## CHLRE_06g263300v5, Peroxisomal biogenesis factor 11 in Chlamydomonas reinhardtii

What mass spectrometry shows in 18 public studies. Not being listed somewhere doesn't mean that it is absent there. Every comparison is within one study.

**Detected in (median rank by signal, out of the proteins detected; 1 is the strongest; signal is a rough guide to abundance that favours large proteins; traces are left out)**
* cultured cells: #920 of 2600 (15 studies, middle half 630 to 1000)

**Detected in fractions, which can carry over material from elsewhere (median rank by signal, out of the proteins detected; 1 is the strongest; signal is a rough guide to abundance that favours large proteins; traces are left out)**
* cultured cells, thylakoid membranes: #200 of 1300 (1 study)
* cultured cells, thylakoids: #350 of 2200 (1 study)
* cultured cells, membranes: #380 of 1800 (1 study)